**rpb-10 (DNA-directed RNA polymerases I, II, and III subunit RPABC5), Caenorhabditis elegans**

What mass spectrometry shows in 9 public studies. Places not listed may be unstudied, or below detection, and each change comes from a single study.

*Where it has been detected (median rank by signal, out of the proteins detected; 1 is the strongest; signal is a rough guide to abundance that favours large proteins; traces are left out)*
* gonad; #1100 of 2500 (1 study)
* young adult; #1600 of 4900 (1 study)
* whole body; #2600 of 5100 (4 studies, 2500 to 2800)
* whole animal; #2600 of 5200 (2 studies, 2000 to 3300)

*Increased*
* whole adult Caenorhabditis elegans worms fed E. coli HT115 | tif-1A RNAi vs control RNAi at adult day 12 | 1.7x (n=5)
* whole adult Caenorhabditis elegans worms fed E. coli HT115 | ncl-1 RNAi vs control RNAi at adult day 12 | 1.7x (n=5)

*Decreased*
* whole adult C. elegans worms | day 5 vs day 1 of adulthood, wild type | 2.4x (n=4)
* whole adult Caenorhabditis elegans worms fed E. coli HT115 | adult day 12 vs adult day 2, both control RNAi | 1.5x (n=5)

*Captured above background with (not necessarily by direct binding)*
* streptavidin pull-downs from young adult Caenorhabditis elegans with transgenes expressed in body wall muscle | UNC-45-miniTurbo proximity labelling vs UNC-45-FLAG negative control | quantified only in UNC-45 miniTurbo (n=5)

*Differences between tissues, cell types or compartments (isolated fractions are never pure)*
* Caenorhabditis elegans | gonad vs intestine, tissue pooled from five worms | 3.4x higher (n=4)